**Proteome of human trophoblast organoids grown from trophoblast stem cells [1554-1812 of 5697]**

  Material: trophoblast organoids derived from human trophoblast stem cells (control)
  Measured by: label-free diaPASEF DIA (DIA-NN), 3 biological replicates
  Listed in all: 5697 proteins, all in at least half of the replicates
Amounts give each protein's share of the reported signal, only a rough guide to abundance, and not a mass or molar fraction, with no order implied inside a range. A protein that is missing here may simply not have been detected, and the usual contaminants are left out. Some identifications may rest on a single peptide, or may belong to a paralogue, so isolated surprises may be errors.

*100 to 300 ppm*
  Apoptotic chromatin condensation inducer in the nucleus (ACIN1) [Q9UKV3]
  Acyl-coenzyme A thioesterase 13 (ACOT13) [Q9NPJ3]
  Arf-GAP domain and FG repeat-containing protein 1 (AGFG1) [P52594]
  AP-1 complex subunit mu-1 (AP1M1/AP1M2) [Q9BXS5]
  AP-1 complex subunit sigma-1A (AP1S1) [P61966]
  Rho GTPase-activating protein 17 (ARHGAP17) [Q68EM7]
  ADP-ribosylation factor-like protein 3 (ARL3) [P36405]
  BAR/IMD domain-containing adapter protein 2 (BAIAP2) [Q9UQB8]
  Ribosome biogenesis protein BRX1 homolog (BRIX1) [Q8TDN6]
  COP9 signalosome complex subunit 2 (COPS2) [P61201]
  Cytochrome c oxidase subunit 6B1 (COX6B1) [P14854]
  Cytochrome b5 (CYB5A) [P00167]
  Derlin-1 (DERL1) [Q9BUN8]
  Dynein light chain roadblock-type 2 (DYNLRB2/DYNLRB1) [Q8TF09]
  ER membrane protein complex subunit 8 (EMC8) [O43402]
  Epoxide hydrolase 1 (EPHX1) [P07099]
  Soluble lamin-associated protein of 75 kDa (FAM169A) [Q9Y6X4]
  Protein FAM98B (FAM98B) [Q52LJ0]
  Golgi phosphoprotein 3 (GOLPH3) [Q9H4A6]
  LIM and cysteine-rich domains protein 1 (LMCD1) [Q9NZU5]
  Leucine-rich repeat-containing protein 47 (LRRC47) [Q8N1G4]
  U6 snRNA-associated Sm-like protein LSm7 (LSM7) [Q9UK45]
  Alpha-mannosidase 2x (MAN2A2/MAN2A1) [P49641]
  Small ribosomal subunit protein mS26 (MRPS26) [Q9BYN8]
  Nucleolar and coiled-body phosphoprotein 1 (NOLC1) [Q14978]
  ORM1-like protein 2 (ORMDL2/ORMDL3/ORMDL1) [Q53FV1]
  Plasminogen receptor (KT) (PLGRKT) [Q9HBL7]
  Multifunctional procollagen lysine hydroxylase and glycosyltransferase LH3 (PLOD3) [O60568]
  Ribose-phosphate pyrophosphokinase 2 (PRPS2/PRPS1L1/PRPS1) [P11908]
  Tyrosine-protein phosphatase non-receptor type 11 (PTPN11) [Q06124]
  E3 SUMO-protein ligase RanBP2 (RANBP2/RGPD5/RGPD3/…) [P49792]
  RNA-binding protein 3 (RBM3) [P98179]
  Ribosomal protein eL42-like (RPL36AL) [Q969Q0]
  RRP12-like protein (RRP12) [Q5JTH9]
  Selenide, water dikinase 1 (SEPHS1) [P49903]
  Protein SON (SON) [P18583]
  Serine/arginine repetitive matrix protein 1 (SRRM1) [Q8IYB3]
  FACT complex subunit SSRP1 (SSRP1) [Q08945]
  Transcription elongation factor A protein 1 (TCEA1) [P23193]
  Transcription factor AP-2-alpha (TFAP2A/TFAP2B/TFAP2C/…) [P05549]
  Mitochondrial import receptor subunit TOM20 homolog (TOMM20) [Q15388]
  Thyroid receptor-interacting protein 6 (TRIP6) [Q15654]
  Ubiquitin carboxyl-terminal hydrolase isozyme L5 (UCHL5) [Q9Y5K5]
  Ubiquitin-fold modifier 1 (UFM1) [P61960]
  Uridine 5'-monophosphate synthase (UMPS) [P11172]

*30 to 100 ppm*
  ATP-binding cassette sub-family F member 2 (ABCF2) [Q9UG63]
  Golgi resident protein GCP60 (ACBD3) [Q9H3P7]
  Alpha-centractin (ACTR1A) [P61163]
  Adenosine deaminase (ADA) [P00813]
  Disintegrin and metalloproteinase domain-containing protein 9 (ADAM9) [Q13443]
  Afadin (AFDN) [P55196]
  Adenylate kinase 4, mitochondrial (AK4) [P27144]
  Aldehyde dehydrogenase family 16 member A1 (ALDH16A1) [Q8IZ83]
  AP-3 complex subunit delta-1 (AP3D1) [O14617]
  Rho GTPase-activating protein 18 (ARHGAP18) [Q8N392]
  Rho guanine nucleotide exchange factor 1 (ARHGEF1) [Q92888]
  cAMP-regulated phosphoprotein 19 (ARPP19) [P56211]
  ATPase family AAA domain-containing protein 3A (ATAD3A) [Q9NVI7]
  Ubiquitin-like modifier-activating enzyme ATG7 (ATG7) [O95352]
  V-type proton ATPase subunit S1 (ATP6AP1) [Q15904]
  Bcl-2-associated transcription factor 1 (BCLAF1) [Q9NYF8]
  Transcription factor BTF3 homolog 4 (BTF3L4) [Q96K17]
  Cullin-associated NEDD8-dissociated protein 2 (CAND2/CAND1) [O75155]
  Probable cysteine--tRNA ligase, mitochondrial (CARS2) [Q9HA77]
  Catalase (CAT) [P04040]
  Coiled-coil domain-containing protein 124 (CCDC124) [Q96CT7]
  CCN family member 1 (CCN1) [O00622]
  Chromodomain-helicase-DNA-binding protein 3 (CHD3/CHD4/CHD5) [Q12873]
  Chromodomain-helicase-DNA-binding protein 4 (CHD4) [Q14839]
  Calcineurin B homologous protein 1 (CHP1) [Q99653]
  Cytoskeleton-associated protein 5 (CKAP5) [Q14008]
  Methylosome subunit pICln (CLNS1A) [P54105]
  Putative lipid scramblase CLPTM1 (CLPTM1) [O96005]
  Collagen alpha-1(XVIII) chain (COL18A1) [P39060]
  Cytochrome c oxidase subunit 7A2-like, mitochondrial (COX7A2L) [O14548]
  Dihydropyrimidinase-related protein 1 (CRMP1/DPYSL3/DPYSL2) [Q14194]
  Cystatin-C (CST3) [P01034]
  Cleavage stimulation factor subunit 1 (CSTF1) [Q05048]
  Lysosomal protective protein (CTSA) [P10619]
  Cullin-1 (CUL1) [Q13616]
  Aromatase (CYP19A1) [P11511]
  Cytochrome P450 2S1 (CYP2S1) [Q96SQ9]
  Drebrin-like protein (DBNL) [Q9UJU6]
  L-xylulose reductase (DCXR) [Q7Z4W1]
  Putative hydrolase DDAH2 (DDAH2) [O95865]
  Probable ATP-dependent RNA helicase DDX23 (DDX23) [Q9BUQ8]
  2-oxoadipate dehydrogenase complex component E1 (DHTKD1) [Q96HY7]
  Exosome complex exonuclease RRP44 (DIS3) [Q9Y2L1]
  DnaJ homolog subfamily B member 11 (DNAJB11) [Q9UBS4]
  DnaJ homolog subfamily C member 9 (DNAJC9) [Q8WXX5]
  Dolichol-phosphate mannosyltransferase subunit 3 (DPM3) [Q9P2X0]
  Developmentally-regulated GTP-binding protein 1 (DRG1) [Q9Y295]
  Etoposide-induced protein 2.4 homolog (EI24) [O14681]
  Eukaryotic translation initiation factor 2A (EIF2A) [Q9BY44]
  Translation initiation factor eIF2B subunit epsilon (EIF2B5) [Q13144]
  Very long chain fatty acid elongase 1 (ELOVL1) [Q9BW60]
  Very long chain fatty acid elongase 5 (ELOVL5) [Q9NYP7]
  Gamma-enolase (ENO2) [P09104]
  Endoplasmic reticulum-Golgi intermediate compartment protein 2 (ERGIC2) [Q96RQ1]
  Erlin-1 (ERLIN1/ERLIN2) [O75477]
  Syncytin-1 (ERVW-1) [Q9UQF0]
  Constitutive coactivator of PPAR-gamma-like protein 1 (FAM120A) [Q9NZB2]
  Pre-mRNA 3'-end-processing factor FIP1 (FIP1L1) [Q6UN15]
  Ketosamine-3-kinase (FN3KRP) [Q9HA64]
  GDP-L-fucose synthase (GFUS) [Q13630]
  Beta-galactosidase (GLB1) [P16278]
  Golgi apparatus protein 1 (GLG1) [Q92896]
  Glia maturation factor beta (GMFB) [P60983]
  Mannose-1-phosphate guanylyltransferase regulatory subunit alpha (GMPPA) [Q96IJ6]
  GMP reductase 1 (GMPR/GMPR2) [P36959]
  GMP reductase 2 (GMPR2) [Q9P2T1]
  Guanine nucleotide-binding protein G(i) subunit alpha-1 (GNAI1) [P63096]
  Guanine nucleotide-binding protein-like 1 (GNL1) [P36915]
  Guanine nucleotide-binding protein-like 3 (GNL3) [Q9BVP2]
  Golgi-associated PDZ and coiled-coil motif-containing protein (GOPC) [Q9HD26]
  Glycogen synthase kinase-3 beta (GSK3B) [P49841]
  Histone acetyltransferase type B catalytic subunit (HAT1) [O14929]
  Host cell factor 1 (HCFC1) [P51610]
  Heme oxygenase 2 (HMOX2) [P30519]
  Heterochromatin protein 1-binding protein 3 (HP1BP3) [Q5SSJ5]
  Heat shock protein beta-8 (HSPB8) [Q9UJY1]
  Hsp70-binding protein 1 (HSPBP1) [Q9NZL4]
  Immediate early response 3-interacting protein 1 (IER3IP1) [Q9Y5U9]
  Insulin-like growth factor 2 mRNA-binding protein 1 (IGF2BP1) [Q9NZI8]
  Inositol monophosphatase 2 (IMPA2) [O14732]
  Inverted formin-2 (INF2) [Q27J81]
  Importin-4 (IPO4) [Q8TEX9]
  Integrin alpha-3 (ITGA3) [P26006]
  Intersectin-1 (ITSN1/ITSN2) [Q15811]
  Protein JTB (JTB) [O76095]
  Kinesin-like protein KIF1C (KIF1C/KIF1B/KIF1A) [O43896]
  Kinesin-like protein KIF2A (KIF2A) [O00139]
  Kinesin light chain 1 (KLC1/KLC2) [Q07866]
  Importin subunit alpha-4 (KPNA3/KPNA4) [O00505]
  Importin subunit alpha-6 (KPNA5/KPNA6/KPNA1) [O15131]
  Tyrosine-protein kinase Lck (LCK/FYN/YES1/…) [P06239]
  Leucine carboxyl methyltransferase 1 (LCMT1) [Q9UIC8]
  LEM domain-containing protein 2 (LEMD2) [Q8NC56]
  Protein lin-7 homolog C (LIN7C) [Q9NUP9]
  Lysophospholipid acyltransferase 5 (LPCAT3) [Q6P1A2]
  Lipoma-preferred partner (LPP) [Q93052]
  Ly6/PLAUR domain-containing protein 3 (LYPD3) [O95274]
  Mannosyl-oligosaccharide 1,2-alpha-mannosidase IB (MAN1A2) [O60476]
  Methionine adenosyltransferase 2 subunit beta (MAT2B) [Q9NZL9]
  DNA replication licensing factor MCM4 (MCM4) [P33991]
  Protein MEMO1 (MEMO1) [Q9Y316]
  Lactadherin (MFGE8) [Q08431]
  Beta-1,3-N-acetylglucosaminyltransferase manic fringe (MFNG/HSD11B2) [O00587]
  MICAL-like protein 1 (MICALL1) [Q8N3F8]
  Mannose-P-dolichol utilization defect 1 protein (MPDU1) [O75352]
  Myelin protein zero-like protein 1 (MPZL1) [O95297]
  Small ribosomal subunit protein bS16m (MRPS16) [Q9Y3D3]
  Small ribosomal subunit protein mS27 (MRPS27) [Q92552]
  Small ribosomal subunit protein mS31 (MRPS31) [Q92665]
  NADH-ubiquinone oxidoreductase chain 4 (MT-ND4) [P03905]
  Monofunctional C1-tetrahydrofolate synthase, mitochondrial (MTHFD1L) [Q6UB35]
  Diphosphomevalonate decarboxylase (MVD) [P53602]
  c-Myc-binding protein (MYCBP) [Q99417]
  N-alpha-acetyltransferase 50 (NAA50) [Q9GZZ1]
  N-acetylneuraminate-9-phosphate synthase (NANS) [Q9NR45]
  Nuclear cap-binding protein subunit 1 (NCBP1) [Q09161]
  NADH dehydrogenase [ubiquinone] 1 alpha subcomplex subunit 2 (NDUFA2) [O43678]
  NADH dehydrogenase [ubiquinone] 1 beta subcomplex subunit 7 (NDUFB7) [P17568]
  NADH dehydrogenase [ubiquinone] 1 subunit C2 (NDUFC2) [O95298]
  NADH dehydrogenase [ubiquinone] iron-sulfur protein 7, mitochondrial (NDUFS7) [O75251]
  NADH dehydrogenase [ubiquinone] flavoprotein 2, mitochondrial (NDUFV2) [P19404]
  Omega-amidase NIT2 (NIT2) [Q9NQR4]
  Nuclear protein localization protein 4 homolog (NPLOC4) [Q8TAT6]
  Nardilysin (NRDC) [O43847]
  Nucleobindin-2 (NUCB2) [P80303]
  Nuclear pore complex protein Nup133 (NUP133) [Q8WUM0]
  Nuclear pore complex protein Nup205 (NUP205) [Q92621]
  Nucleoporin p54 (NUP54) [Q7Z3B4]
  Opioid growth factor receptor (OGFR) [Q9NZT2]
  Serine/threonine-protein kinase OSR1 (OXSR1) [O95747]
  P antigen family member 4 (PAGE4) [O60829]
  Poly(A) polymerase alpha (PAPOLA/PAPOLG/PAPOLB) [P51003]
  Programmed cell death protein 4 (PDCD4) [Q53EL6]
  Pyridoxal kinase (PDXK) [O00764]
  Prefoldin subunit 5 (PFDN5) [Q99471]
  5-phosphohydroxy-L-lysine phospho-lyase (PHYKPL) [Q8IUZ5]
  Plakophilin-3 (PKP3) [Q9Y446]
  Pleckstrin homology domain-containing family F member 1 (PLEKHF1) [Q96S99]
  Phosphopantothenate--cysteine ligase (PPCS) [Q9HAB8]
  Periplakin (PPL) [O60437]
  Protein phosphatase 1G (PPM1G) [O15355]
  Protein phosphatase methylesterase 1 (PPME1) [Q9Y570]
  Protein phosphatase 1 regulatory subunit 12A (PPP1R12A) [O14974]
  Protein phosphatase 1 regulatory subunit 7 (PPP1R7) [Q15435]
  Protein phosphatase 3 catalytic subunit alpha (PPP3CA) [Q08209]
  Serine/threonine-protein phosphatase 4 catalytic subunit (PPP4C) [P60510]
  Serine/threonine-protein phosphatase 4 regulatory subunit 3B (PPP4R3B/PPP4R3A) [Q5MIZ7]
  U4/U6 small nuclear ribonucleoprotein Prp31 (PRPF31) [Q8WWY3]
  Pre-mRNA-processing factor 40 homolog A (PRPF40A) [O75400]
  Pre-mRNA-processing factor 6 (PRPF6) [O94906]
  Peroxiredoxin-like 2A (PRXL2A) [Q9BRX8]
  Presenilin-1 (PSEN1/PSEN2) [P49768]
  Phosphatidylserine synthase 2 (PTDSS2) [Q9BVG9]
  Pyrroline-5-carboxylate reductase 1, mitochondrial (PYCR1) [P32322]
  Partner of Y14 and mago (PYM1) [Q9BRP8]
  KH domain-containing RNA-binding protein QKI (QKI) [Q96PU8]
  Ras-related protein Rap-1A (RAP1A) [P62834]
  RNA-binding protein 25 (RBM25) [P49756]
  RNA-binding protein 47 (RBM47) [A0AV96]
  Retinol dehydrogenase 13 (RDH13) [Q8NBN7]
  Rho-related GTP-binding protein RhoG (RHOG) [P84095]
  Rho-associated protein kinase 2 (ROCK2/ROCK1) [O75116]
  Large ribosomal subunit protein eL38 (RPL38) [P63173]
  Ribosomal protein eS27-like (RPS27L) [Q71UM5]
  Ribonucleoside-diphosphate reductase subunit M2 (RRM2/RRM2B) [P31350]
  Ras suppressor protein 1 (RSU1) [Q15404]
  Scaffold attachment factor B1 (SAFB) [Q15424]
  Sec1 family domain-containing protein 1 (SCFD1) [Q8WVM8]
  Protein scribble homolog (SCRIB) [Q14160]
  Succinate dehydrogenase cytochrome b560 subunit, mitochondrial (SDHC) [Q99643]
  Translocation protein SEC62 (SEC62) [Q99442]
  Selenoprotein H (SELENOH) [Q8IZQ5]
  Septin-8 (SEPTIN8) [Q92599]
  Splicing factor 3B subunit 5 (SF3B5) [Q9BWJ5]
  Mitochondrial dicarboxylate carrier (SLC25A10) [Q9UBX3]
  Large neutral amino acids transporter small subunit 4 (SLC43A2) [Q8N370]
  Sodium-dependent multivitamin transporter (SLC5A6) [Q9Y289]
  STE20-like serine/threonine-protein kinase (SLK) [Q9H2G2]
  SWI/SNF complex subunit SMARCC2 (SMARCC2/SMARCC1) [Q8TAQ2]
  WD40 repeat-containing protein SMU1 (SMU1) [Q2TAY7]
  Synaptosomal-associated protein 29 (SNAP29) [O95721]
  U5 small nuclear ribonucleoprotein 40 kDa protein (SNRNP40) [Q96DI7]
  Serine palmitoyltransferase 1 (SPTLC1) [O15269]
  Sequestosome-1 (SQSTM1) [Q13501]
  Signal recognition particle receptor subunit alpha (SRPRA) [P08240]
  Signal recognition particle receptor subunit beta (SRPRB) [Q9Y5M8]
  Syntaxin-3 (STX3) [Q13277]
  E3 ubiquitin-protein ligase synoviolin (SYVN1) [Q86TM6]
  FAST kinase domain-containing protein 4 (TBRG4) [Q969Z0]
  Mitochondrial import inner membrane translocase subunit Tim29 (TIMM29) [Q9BSF4]
  Mitochondrial import inner membrane translocase subunit Tim9 (TIMM9) [Q9Y5J7]
  TIP41-like protein (TIPRL) [O75663]
  Transmembrane protein 205 (TMEM205) [Q6UW68]
  Transmembrane protein 214 (TMEM214) [Q6NUQ4]
  Dolichyl-diphosphooligosaccharide--protein glycosyltransferase subunit TMEM258 (TMEM258) [P61165]
  Transmembrane and ubiquitin-like domain-containing protein 1 (TMUB1) [Q9BVT8]
  Thioredoxin-related transmembrane protein 2 (TMX2) [Q9Y320]
  Torsin-1A-interacting protein 2 (TOR1AIP2) [Q8NFQ8]
  Quinone oxidoreductase PIG3 (TP53I3) [Q53FA7]
  Tubulin alpha-1C chain (TUBA1C) [Q9BQE3]
  Ubiquitin-like modifier-activating enzyme 5 (UBA5) [Q9GZZ9]
  Ubiquitin-like modifier-activating enzyme 6 (UBA6) [A0AVT1]
  Ubiquitin-conjugating enzyme E2 variant 2 (UBE2V2) [Q15819]
  Ubiquitin-conjugating enzyme E2 Z (UBE2Z) [Q9H832]
  Ubiquilin-2 (UBQLN2/UBQLN1) [Q9UHD9]
  Ubiquilin-4 (UBQLN4/UBQLN2/UBQLN1) [Q9NRR5]
  UDP-glucose:glycoprotein glucosyltransferase 2 (UGGT2/UGGT1) [Q9NYU1]
  Vesicle-associated membrane protein 2 (VAMP2/VAMP3) [P63027]
  Tryptophan--tRNA ligase, cytoplasmic (WARS1) [P23381]
  Wolframin (WFS1) [O76024]
  Protein wntless homolog (WLS) [Q5T9L3]
  Exportin-T (XPOT) [O43592]
  Synaptobrevin homolog YKT6 (YKT6) [O15498]
  Zinc finger Ran-binding domain-containing protein 2 (ZRANB2) [O95218]